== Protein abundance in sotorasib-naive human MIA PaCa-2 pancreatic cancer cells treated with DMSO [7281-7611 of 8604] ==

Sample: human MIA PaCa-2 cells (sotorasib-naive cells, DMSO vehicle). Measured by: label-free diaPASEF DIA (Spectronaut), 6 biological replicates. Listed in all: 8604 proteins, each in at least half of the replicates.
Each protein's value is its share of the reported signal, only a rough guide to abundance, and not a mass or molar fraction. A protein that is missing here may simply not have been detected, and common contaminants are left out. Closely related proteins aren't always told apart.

rank	symbol	protein_name	abundance (ppm)
7281	LACC1	Purine nucleoside phosphorylase LACC1	3.6
7282	ARHGEF37	Rho guanine nucleotide exchange factor 37	3.6
7283	DDR2	Discoidin domain-containing receptor 2	3.6
7284	ACOT7L	Putative cytosolic acyl coenzyme A thioester hydrolase-like	3.6
7285	ZFHX4	Zinc finger homeobox protein 4	3.5
7286	MSRB2	Methionine-R-sulfoxide reductase B2, mitochondrial	3.5
7287	RAB36	Ras-related protein Rab-36	3.5
7288	DTX2	Probable E3 ubiquitin-protein ligase DTX2	3.5
7289	SLC50A1	Sugar transporter SWEET1	3.5
7290	ARSB	Arylsulfatase B	3.5
7291	DYNLT3	Dynein light chain Tctex-type 3	3.5
7292	SPON1	Spondin-1	3.5
7293	NR2C1	Nuclear receptor subfamily 2 group C member 1	3.5
7294	TTC12	Tetratricopeptide repeat protein 12	3.5
7295	SNX19	Sorting nexin-19	3.5
7296	BAIAP2L2	BAR/IMD domain-containing adapter protein 2-like 2	3.5
7297	SERPINF1	Pigment epithelium-derived factor	3.5
7298	FHL3	Four and a half LIM domains protein 3	3.5
7299	DPYSL3	Dihydropyrimidinase-related protein 3	3.5
7300	MTF1	Metal regulatory transcription factor 1	3.5
7301	DENND5B	DENN domain-containing protein 5B	3.5
7302	QPRT	Nicotinate-nucleotide pyrophosphorylase [carboxylating]	3.5
7303	PEX26	Peroxisome assembly protein 26	3.5
7304	C2orf76	UPF0538 protein C2orf76	3.5
7305	PARP10	Protein mono-ADP-ribosyltransferase PARP10	3.5
7306	ST14	Suppressor of tumorigenicity 14 protein	3.5
7307	FGGY	FGGY carbohydrate kinase domain-containing protein	3.5
7308	PLEKHA1	Pleckstrin homology domain-containing family A member 1	3.5
7309	ADH6	Alcohol dehydrogenase 6	3.5
7310	PGAP2	Acyltransferase PGAP2	3.5
7311	BCL9	B-cell CLL/lymphoma 9 protein	3.5
7312	CBLB	E3 ubiquitin-protein ligase CBL-B	3.5
7313	SESN2	Sestrin-2	3.5
7314	PASK	PAS domain-containing serine/threonine-protein kinase	3.5
7315	HSD17B8	(3R)-3-hydroxyacyl-CoA dehydrogenase	3.5
7316	ZNF703	Zinc finger protein 703	3.5
7317	PIGN	GPI ethanolamine phosphate transferase 1	3.5
7318	KIAA0930	Uncharacterized protein KIAA0930	3.5
7319	PDZD11	PDZ domain-containing protein 11	3.5
7320	RABL2A/RABL2B	Rab-like protein 2A	3.5
7321	SLC43A1	Large neutral amino acids transporter small subunit 3	3.5
7322	MYD88	Myeloid differentiation primary response protein MyD88	3.5
7323	FMNL1	Formin-like protein 1	3.5
7324	RBFA	Putative ribosome-binding factor A, mitochondrial	3.5
7325	KXD1	KxDL motif-containing protein 1	3.5
7326	PLEKHF2	Pleckstrin homology domain-containing family F member 2	3.5
7327	KLHL18	Kelch-like protein 18	3.5
7328	SOCS6	Suppressor of cytokine signaling 6	3.5
7329	PLXNA2	Plexin-A2	3.5
7330	CDC6	Cell division control protein 6 homolog	3.4
7331	TPCN1	Two pore channel protein 1	3.4
7332	ZFAND3	AN1-type zinc finger protein 3	3.4
7333	MAGI3	Membrane-associated guanylate kinase, WW and PDZ domain-containing protein 3	3.4
7334	ARNT	Aryl hydrocarbon receptor nuclear translocator	3.4
7335	UBE2L6	Ubiquitin/ISG15-conjugating enzyme E2 L6	3.4
7336	CENPO	Centromere protein O	3.4
7337	TESC	Calcineurin B homologous protein 3	3.4
7338	PHF20	PHD finger protein 20	3.4
7339	B3GNT2	N-acetyllactosaminide beta-1,3-N-acetylglucosaminyltransferase 2	3.4
7340	CASP8AP2	CASP8-associated protein 2	3.4
7341	MUS81	Structure-specific endonuclease subunit MUS81	3.4
7342	RASSF7	Ras association domain-containing protein 7	3.4
7343	SLC39A9	Zinc transporter ZIP9	3.4
7344	TCF3	Transcription factor E2-alpha	3.4
7345	PABPC3	Polyadenylate-binding protein 3	3.4
7346	PANX1	Pannexin-1	3.4
7347	PPP1R12C	Protein phosphatase 1 regulatory subunit 12C	3.4
7348	FDX2	Ferredoxin-2, mitochondrial	3.4
7349	C19orf53	Leydig cell tumor 10 kDa protein homolog	3.4
7350	DGKH	Diacylglycerol kinase eta	3.4
7351	INPP4A	Inositol polyphosphate-4-phosphatase type I A	3.4
7352	GTSE1	G2 and S phase-expressed protein 1	3.4
7353	TAPBPL	Tapasin-related protein	3.4
7354	CNNM2	Metal transporter CNNM2	3.4
7355	BCL2L11	Bcl-2-like protein 11	3.4
7356	CHPF	Chondroitin sulfate synthase 2	3.4
7357	LRRC20	Leucine-rich repeat-containing protein 20	3.4
7358	PJA2	E3 ubiquitin-protein ligase Praja-2	3.4
7359	PIAS3	E3 SUMO-protein ligase PIAS3	3.4
7360	TRIM38	E3 ubiquitin-protein ligase TRIM38	3.4
7361	COQ10A	Coenzyme Q-binding protein COQ10 homolog A, mitochondrial	3.4
7362	KDM8	Bifunctional peptidase and arginyl-hydroxylase JMJD5	3.4
7363	SP2	Transcription factor Sp2	3.4
7364	SS18	Protein SSXT	3.4
7365	CPNE2	Copine-2	3.4
7366	PALM2AKAP2	PALM2-AKAP2 fusion protein	3.4
7367	CASP4	Caspase-4	3.4
7368	TRIM13	E3 ubiquitin-protein ligase TRIM13	3.4
7369	SGSH	N-sulphoglucosamine sulphohydrolase	3.4
7370	HYAL2	Hyaluronidase-2	3.4
7371	CUL7	Cullin-7	3.4
7372	TMEM129	E3 ubiquitin-protein ligase TM129	3.4
7373	FOXP1	Forkhead box protein P1	3.4
7374	TAB2	TGF-beta-activated kinase 1 and MAP3K7-binding protein 2	3.4
7375	SLC26A11	Sodium-independent sulfate anion transporter	3.4
7376	DVL3	Segment polarity protein dishevelled homolog DVL-3	3.4
7377	MSI1	RNA-binding protein Musashi homolog 1	3.4
7378	ERCC6	DNA excision repair protein ERCC-6	3.3
7379	ARSA	Arylsulfatase A	3.3
7380	RAP2A	Ras-related protein Rap-2a	3.3
7381	ITPKC	Inositol-trisphosphate 3-kinase C	3.3
7382	SLC26A2	Sulfate transporter	3.3
7383	MTMR8	Phosphatidylinositol-3,5-bisphosphate 3-phosphatase MTMR8	3.3
7384	FAM118A	Protein FAM118A	3.3
7385	MAP4K2	Mitogen-activated protein kinase kinase kinase kinase 2	3.3
7386	MANEA	Glycoprotein endo-alpha-1,2-mannosidase	3.3
7387	SNX18	Sorting nexin-18	3.3
7388	PIK3CA	Phosphatidylinositol 4,5-bisphosphate 3-kinase catalytic subunit alpha isoform	3.3
7389	AP1M2	AP-1 complex subunit mu-2	3.3
7390	JADE1	Protein Jade-1	3.3
7391	FBXL4	F-box/LRR-repeat protein 4	3.3
7392	KLHL12	Kelch-like protein 12	3.3
7393	ETS1	Protein C-ets-1	3.3
7394	HOOK2	Protein Hook homolog 2	3.3
7395	MOSPD1	Motile sperm domain-containing protein 1	3.3
7396	PLEKHA2	Pleckstrin homology domain-containing family A member 2	3.3
7397	DENND6A	Protein DENND6A	3.3
7398	EVI5	Ecotropic viral integration site 5 protein homolog	3.3
7399	ABHD2	Monoacylglycerol lipase ABHD2	3.3
7400	CLDN7	Claudin-7	3.3
7401	ANKRD44	Serine/threonine-protein phosphatase 6 regulatory ankyrin repeat subunit B	3.3
7402	PPP3R1	Calcineurin subunit B type 1	3.3
7403	CYB5R4	Cytochrome b5 reductase 4	3.3
7404	TAF1A	TATA box-binding protein-associated factor RNA polymerase I subunit A	3.3
7405	NCOA6	Nuclear receptor coactivator 6	3.3
7406	HGFAC	Hepatocyte growth factor activator serine protease	3.3
7407	STIL	SCL-interrupting locus protein	3.3
7408	VHL	von Hippel-Lindau disease tumor suppressor	3.3
7409	HNF4G	Hepatocyte nuclear factor 4-gamma	3.3
7410	MLLT10	Protein AF-10	3.3
7411	DEAF1	Deformed epidermal autoregulatory factor 1 homolog	3.3
7412	E2F3	Transcription factor E2F3	3.3
7413	PRDM15	PR domain zinc finger protein 15	3.3
7414	ZMIZ1	Zinc finger MIZ domain-containing protein 1	3.3
7415	PTTG2	Securin-2	3.3
7416	SH3D19	SH3 domain containing 19	3.3
7417	FAM168A	Protein FAM168A	3.3
7418	NCOA2	Nuclear receptor coactivator 2	3.3
7419	GZF1	GDNF-inducible zinc finger protein 1	3.3
7420	PLEKHM2	Pleckstrin homology domain-containing family M member 2	3.3
7421	MED26	Mediator of RNA polymerase II transcription subunit 26	3.3
7422	DLG3	Disks large homolog 3	3.3
7423	ATF2	Cyclic AMP-dependent transcription factor ATF-2	3.3
7424	UBE2F	NEDD8-conjugating enzyme UBE2F	3.3
7425	TUBGCP5	Gamma-tubulin complex component 5	3.3
7426	MYL6B	Myosin light chain 6B	3.3
7427	ATAT1	Alpha-tubulin N-acetyltransferase 1	3.3
7428	POMT2	Protein O-mannosyl-transferase 2	3.3
7429	TUBAL3	Tubulin alpha chain-like 3	3.3
7430	FASTK	Fas-activated serine/threonine kinase	3.3
7431	GALT	Galactose-1-phosphate uridylyltransferase	3.3
7432	GPX4	Phospholipid hydroperoxide glutathione peroxidase GPX4	3.2
7433	PLXNB1	Plexin-B1	3.2
7434	ICAM1	Intercellular adhesion molecule 1	3.2
7435	TXNIP	Thioredoxin-interacting protein	3.2
7436	RAB19	Ras-related protein Rab-19	3.2
7437	RAP1GAP2	RAP1 GTPase activating protein 2	3.2
7438	TEAD3	Transcriptional enhancer factor TEF-5	3.2
7439	RNF128	E3 ubiquitin-protein ligase RNF128	3.2
7440	ABCC10	ATP-binding cassette sub-family C member 10	3.2
7441	TRAF5	TNF receptor-associated factor 5	3.2
7442	SCG2	Secretogranin-2	3.2
7443	RUNDC1	RUN domain-containing protein 1	3.2
7444	STARD4	StAR-related lipid transfer protein 4	3.2
7445	SECTM1	Secreted and transmembrane protein 1	3.2
7446	DEPDC7	DEP domain-containing protein 7	3.2
7447	SARG	Specifically androgen-regulated gene protein	3.2
7448	PPM1L	Protein phosphatase 1L	3.2
7449	NCS1	Neuronal calcium sensor 1	3.2
7450	SLC15A4	Solute carrier family 15 member 4	3.2
7451	RNF146	E3 ubiquitin-protein ligase RNF146	3.2
7452	TECPR1	Tectonin beta-propeller repeat-containing protein 1	3.2
7453	CYTH1	Cytohesin-1	3.2
7454	MBTPS1	Membrane-bound transcription factor site-1 protease	3.2
7455	ICA1	Islet cell autoantigen 1	3.2
7456	PCK1	Phosphoenolpyruvate carboxykinase, cytosolic [GTP]	3.2
7457	FGF2	Fibroblast growth factor 2	3.2
7458	GDPGP1	GDP-D-glucose phosphorylase 1	3.2
7459	PLCD1	1-phosphatidylinositol 4,5-bisphosphate phosphodiesterase delta-1	3.2
7460	SNAP47	Synaptosomal-associated protein 47	3.2
7461	YAF2	YY1-associated factor 2	3.2
7462	COBL	Protein cordon-bleu	3.2
7463	UNC13B	Protein unc-13 homolog B	3.2
7464	CLCN6	H(+)/Cl(-) exchange transporter 6	3.2
7465	PTS	6-pyruvoyl tetrahydrobiopterin synthase	3.2
7466	CYP4F11	Cytochrome P450 4F11	3.2
7467	SLC6A20	Sodium- and chloride-dependent transporter XTRP3	3.2
7468	LNX1	E3 ubiquitin-protein ligase LNX	3.2
7469	GEN1	Flap endonuclease GEN homolog 1	3.2
7470	DGAT1	Diacylglycerol O-acyltransferase 1	3.2
7471	IFT172	Intraflagellar transport protein 172 homolog	3.2
7472	PLA2G4A	Cytosolic phospholipase A2	3.2
7473	TCP11L1	T-complex protein 11-like protein 1	3.2
7474	NMNAT3	Nicotinamide/nicotinic acid mononucleotide adenylyltransferase 3	3.2
7475	KIAA0586	Protein TALPID3	3.2
7476	COL1A1	Collagen alpha-1(I) chain	3.2
7477	ASNSD1	Asparagine synthetase domain-containing protein 1	3.1
7478	MEP1A	Meprin A subunit alpha	3.1
7479	TMEM62	Transmembrane protein 62	3.1
7480	WDSUB1	WD repeat, SAM and U-box domain-containing protein 1	3.1
7481	KLHL9	Kelch-like protein 9	3.1
7482	SUFU	Suppressor of fused homolog	3.1
7483	REST	RE1-silencing transcription factor	3.1
7484	GATA4	Transcription factor GATA-4	3.1
7485	SUSD6	Sushi domain-containing protein 6	3.1
7486	ZBTB24	Zinc finger and BTB domain-containing protein 24	3.1
7487	KPTN	KICSTOR complex protein kaptin	3.1
7488	TMCO4	Transmembrane and coiled-coil domain-containing protein 4	3.1
7489	HDDC3	Guanosine-3',5'-bis(diphosphate) 3'-pyrophosphohydrolase MESH1	3.1
7490	TMCC1	Transmembrane and coiled-coil domains protein 1	3.1
7491	SIPA1L1	Signal-induced proliferation-associated 1-like protein 1	3.1
7492	VWA2	von Willebrand factor A domain-containing protein 2	3.1
7493	EIF2AK3	Eukaryotic translation initiation factor 2-alpha kinase 3	3.1
7494	ZDHHC13	Palmitoyltransferase ZDHHC13	3.1
7495	RELT	Tumor necrosis factor receptor superfamily member 19L	3.1
7496	IRF2	Interferon regulatory factor 2	3.1
7497	TMC5	Transmembrane channel-like protein 5	3.1
7498	HPS5	BLOC-2 complex member HPS5	3.1
7499	DOK1	Docking protein 1	3.1
7500	MFSD9	Major facilitator superfamily domain-containing protein 9	3.1
7501	CEP63	Centrosomal protein 63	3.1
7502	LGR4	Leucine-rich repeat-containing G-protein coupled receptor 4	3.1
7503	GRB10	Growth factor receptor-bound protein 10	3.1
7504	GALNT12	Polypeptide N-acetylgalactosaminyltransferase 12	3.1
7505	PEX7	Peroxisomal targeting signal 2 receptor	3.1
7506	MZT1	Mitotic-spindle organizing protein 1	3.1
7507	BRPF3	Bromodomain and PHD finger-containing protein 3	3.1
7508	TBCK	TBC domain-containing protein kinase-like protein	3.1
7509	NOL4L	Nucleolar protein 4-like	3.1
7510	ATXN7L3	Ataxin-7-like protein 3	3.1
7511	IFT46	Intraflagellar transport protein 46 homolog	3.1
7512	AREL1	Apoptosis-resistant E3 ubiquitin protein ligase 1	3.1
7513	PAN2	PAN2-PAN3 deadenylation complex catalytic subunit PAN2	3.1
7514	DNHD1	Dynein heavy chain domain-containing protein 1	3.1
7515	CEP164	Centrosomal protein of 164 kDa	3.1
7516	RUFY3	Protein RUFY3	3.1
7517	SLCO2B1	Solute carrier organic anion transporter family member 2B1	3.1
7518	LIPT2	Octanoyl-[acyl-carrier-protein]:protein N-octanoyltransferase LIPT2, mitochondrial	3.1
7519	SYBU	Syntabulin	3.1
7520	POC1A	POC1 centriolar protein homolog A	3.1
7521	BCLAF3	BCLAF1 and THRAP3 family member 3	3.1
7522	CADPS	Calcium-dependent secretion activator 1	3.1
7523	ACVR1B	Activin receptor type-1B	3
7524	TMCO6	Transmembrane and coiled-coil domain-containing protein 6	3
7525	IQCB1	IQ calmodulin-binding motif-containing protein 1	3
7526	B3GALT5	Beta-1,3-galactosyltransferase 5	3
7527	SHB	SH2 domain-containing adapter protein B	3
7528	TMEM94	Transmembrane protein 94	3
7529	LGALS9	Galectin-9	3
7530	PRDM2	PR domain zinc finger protein 2	3
7531	CROT	Peroxisomal carnitine O-octanoyltransferase	3
7532	GAMT	Guanidinoacetate N-methyltransferase	3
7533	RCHY1	RING finger and CHY zinc finger domain-containing protein 1	3
7534	PIK3AP1	Phosphoinositide 3-kinase adapter protein 1	3
7535	TRPM7	Transient receptor potential cation channel subfamily M member 7	3
7536	AZI2	5-azacytidine-induced protein 2	3
7537	KLHL36	Kelch-like protein 36	3
7538	ZDHHC14	Palmitoyltransferase ZDHHC14	3
7539	SPPL2A	Signal peptide peptidase-like 2A	3
7540	TRDMT1	tRNA (cytosine(38)-C(5))-methyltransferase	3
7541	TATDN2	3'-5' RNA nuclease TATDN2	3
7542	PGM2L1	Glucose 1,6-bisphosphate synthase	3
7543	HSD17B2	17-beta-hydroxysteroid dehydrogenase type 2	3
7544	ADAT2	tRNA-specific adenosine deaminase 2	3
7545	CAPN15	Calpain-15	3
7546	NAGPA	N-acetylglucosamine-1-phosphodiester alpha-N-acetylglucosaminidase	3
7547	UNC93A	Protein unc-93 homolog A	3
7548	ING4	Inhibitor of growth protein 4	3
7549	TBC1D8B	TBC1 domain family member 8B	3
7550	DAPK3	Death-associated protein kinase 3	3
7551	TECPR2	Tectonin beta-propeller repeat-containing protein 2	3
7552	EPHA1	Ephrin type-A receptor 1	3
7553	HSD11B2	11-beta-hydroxysteroid dehydrogenase type 2	3
7554	L3MBTL3	Lethal(3)malignant brain tumor-like protein 3	3
7555	WLS	Protein wntless homolog	3
7556	TNK1	Non-receptor tyrosine-protein kinase TNK1	3
7557	DDHD1	Phospholipase DDHD1	3
7558	OSBPL7	Oxysterol-binding protein-related protein 7	3
7559	SH3YL1	SH3 domain-containing YSC84-like protein 1	3
7560	GSTM4	Glutathione S-transferase Mu 4	3
7561	COL6A2	Collagen alpha-2(VI) chain	3
7562	OGFRL1	Opioid growth factor receptor-like protein 1	3
7563	CCDC138	Coiled-coil domain-containing protein 138	3
7564	THBS1	Thrombospondin-1	3
7565	TNK2	Activated CDC42 kinase 1	3
7566	TBL1X	F-box-like/WD repeat-containing protein TBL1X	3
7567	ANO9	Anoctamin-9	3
7568	MIGA2	Mitoguardin 2	3
7569	RELB	RELB proto-oncogene, NF-kB subunit	3
7570	HSPA12A	Heat shock 70 kDa protein 12A	3
7571	ZNF740	Zinc finger protein 740	3
7572	PIP5K1C	Phosphatidylinositol 4-phosphate 5-kinase type-1 gamma	3
7573	PRDM8	PR domain zinc finger protein 8	3
7574	KDM2B	Lysine-specific demethylase 2B	3
7575	MOB3B	MOB kinase activator 3B	3
7576	IGFBP6	Insulin-like growth factor-binding protein 6	3
7577	SERAC1	Protein SERAC1	3
7578	PDZK1IP1	PDZK1-interacting protein 1	3
7579	SERPINA4	Kallistatin	3
7580	ABITRAM	Protein Abitram	3
7581	ATP13A2	Polyamine-transporting ATPase 13A2	3
7582	CLEC16A	Protein CLEC16A	3
7583	GOLGA7B	Golgin subfamily A member 7B	3
7584	CLDN15	Claudin-15	3
7585	FBP1	Fructose-1,6-bisphosphatase 1	3
7586	TMEM260	Protein O-mannosyl-transferase TMEM260	2.9
7587	RPGRIP1L	Protein fantom	2.9
7588	HSD3B7	3 beta-hydroxysteroid dehydrogenase type 7	2.9
7589	NEK4	Serine/threonine-protein kinase Nek4	2.9
7590	SPRTN	DNA-dependent metalloprotease SPRTN	2.9
7591	GJB1	Gap junction beta-1 protein	2.9
7592	SMPDL3B	Acid sphingomyelinase-like phosphodiesterase 3b	2.9
7593	LGALS2	Galectin-2	2.9
7594	PAX6	Paired box protein Pax-6	2.9
7595	GGACT	Gamma-glutamylaminecyclotransferase	2.9
7596	PMM1	Phosphomannomutase 1	2.9
7597	RMND5B	E3 ubiquitin-protein transferase RMND5B	2.9
7598	ARHGEF28	Rho guanine nucleotide exchange factor 28	2.9
7599	METTL25	Probable methyltransferase-like protein 25	2.9
7600	MARF1	Meiosis regulator and mRNA stability factor 1	2.9
7601	ZNF146	Zinc finger protein OZF	2.9
7602	RIGI	Antiviral innate immune response receptor RIG-I	2.9
7603	UBN2	Ubinuclein-2	2.9
7604	DHRS3	Short-chain dehydrogenase/reductase 3	2.9
7605	SNAPC1	snRNA-activating protein complex subunit 1	2.9
7606	GSE1	Genetic suppressor element 1	2.9
7607	COLGALT2	Procollagen galactosyltransferase 2	2.9
7608	APCS	Serum amyloid P-component	2.9
7609	PCMTD1	Protein-L-isoaspartate O-methyltransferase domain-containing protein 1	2.9
7610	KYAT1	Kynurenine--oxoglutarate transaminase 1	2.9
7611	NEK6	Serine/threonine-protein kinase Nek6	2.9